Spindoc Spindlin interactor and repressor of chromatin-binding protein, Mus musculus

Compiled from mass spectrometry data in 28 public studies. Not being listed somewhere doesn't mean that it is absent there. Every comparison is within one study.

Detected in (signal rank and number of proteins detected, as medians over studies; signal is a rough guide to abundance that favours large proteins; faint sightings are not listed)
- CGR8 cells — #2300 of 6000 (1 study)
- spermatocytes — #3600 of 7000 (1 study)
- muscle stem cells — #4200 of 6900 (1 study)
- embryonic stem cells — #4200 of 6400 (7 studies, 3300 to 5100)
- somites — #4600 of 7500 (1 study)
- pluripotent stem cells — #4400 of 7000 (1 study)
- glomerulus — #4200 of 6300 (1 study)
- anterior presomitic mesoderm — #4700 of 7500 (1 study)
- neuroblastoma tumor — #5000 of 8200 (2 studies, 3100 to 6900)
- posterior presomitic mesoderm — #4800 of 7400 (1 study)
- spermatogonia — #4800 of 7300 (1 study)
- hepatoma cells — #5300 of 8600 (1 study)
- MIN6 cells — #5300 of 8300 (1 study)
- testis — #5500 of 8600 (1 study)
- cortical neurons — #5800 of 8600 (1 study)

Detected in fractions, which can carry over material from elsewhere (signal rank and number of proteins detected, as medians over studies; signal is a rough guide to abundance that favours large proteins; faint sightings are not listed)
- embryonic stem cells, nucleus — #1800 of 6700 (1 study)

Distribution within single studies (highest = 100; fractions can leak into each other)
- fractions of neural stem cells: nucleus 100, whole 20, cytosol 16

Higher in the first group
- mouse C3H10T1/2 cells | Acly shRNA knockdown vs control | 1.6× (n=3)
- sorted male germ cells from mouse testis | zygotene vs leptotene spermatocytes | 2× (n=3)

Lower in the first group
- primary B cells from mouse lymph nodes, activated in culture | rapamycin vs no rapamycin, both with anti-IgM + anti-CD40 + IL-4 | quantified only in IgM+CD40+IL-4 (n=3)
- mouse Hepa1-6 hepatoma cells | 6-AN/Cys@ZIF-8 (24 h) vs untreated | 2.5× (n=4)
- sorted male germ cells from mouse testis | early diplotene vs late pachytene spermatocytes | 2.2× (n=3)

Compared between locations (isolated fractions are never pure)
- mouse neural stem cells | nucleus vs whole cell input | 4.9× higher (n=4)
- mouse neural stem cells | nucleus vs cytosol | 3.4× higher (n=4)

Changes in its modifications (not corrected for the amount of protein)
- S122 phosphorylation (Q05AH6): Erk1-knockout, Erk2-null mouse embryonic stem cells expressing analogue-sensitive Erk2 Q103A and inducible cRAF-ErT2 | 4OHT induction of cRAF-ErT2 (2 h) vs non-induced, both with DMSO | 1.6× higher (n=3)
- S122 phosphorylation (Q05AH6): Erk1-knockout, Erk2-null mouse embryonic stem cells expressing analogue-sensitive Erk2 Q103A and inducible cRAF-ErT2 | 1-NM-PP1 vs DMSO pretreatment, both with 4OHT induction | 1.4× lower (n=3)
- S249 phosphorylation (Q05AH6): mouse 3T3-L1 adipocytes differentiated in culture | chronic insulin vs untreated, both insulin-stimulated | 1.7× higher (n=4)
- S249 phosphorylation (Q05AH6): hippocampus of adult male C57BL/6N mice | pilocarpine-induced status epilepticus vs mock treatment, both 4 h after, diazepam given to both | 1.4× lower (n=4)
- S252 phosphorylation (Q05AH6): mouse 3T3-L1 adipocytes differentiated in culture | chronic insulin vs untreated, both insulin-stimulated | 1.7× higher (n=4)
- S252 phosphorylation (Q05AH6): mouse NIH3T3 cell clones stably expressing human Erk1 | day 3 vs day 1 after plating, wild-type Erk1 | 3.4× higher (n=3)
- S310 phosphorylation (Q05AH6): mouse 3T3-L1 adipocytes differentiated in culture | TNF vs untreated, both insulin-stimulated | 3.6× higher (n=4)